GABA type A receptor associated protein like 2 (GABARAPL2) in Sus scrofa

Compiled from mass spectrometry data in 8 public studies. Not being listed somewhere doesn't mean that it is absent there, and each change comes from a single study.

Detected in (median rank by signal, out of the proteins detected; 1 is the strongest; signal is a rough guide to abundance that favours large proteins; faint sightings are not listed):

* cerebral cortex [no. 950 of 4600 (1 study)]
* caudate nucleus [no. 1700 of 5100 (1 study)]
* anterior pituitary cells [no. 2000 of 6400 (1 study)]
* stomach fundus [no. 1400 of 2400 (1 study)]
* peripheral blood mononuclear cells [no. 1700 of 2800 (1 study)]
* pancreatic ductal organoids [no. 3100 of 8300 (1 study)]
* ileum [no. 2000 of 3300 (1 study)]
* right ventricle [no. 2500 of 5000 (1 study)]
* cecum [no. 2100 of 3500 (1 study)]
* left ventricle [no. 2700 of 5000 (1 study)]
* left atrium [no. 2900 of 5200 (1 study)]
* proximal colon [no. 2400 of 3500 (1 study)]
* right atrium [no. 2900 of 5200 (1 study)]
* lung [no. 3400 of 6100 (1 study)]
* lung [no. 3000 of 4600 (1 study)]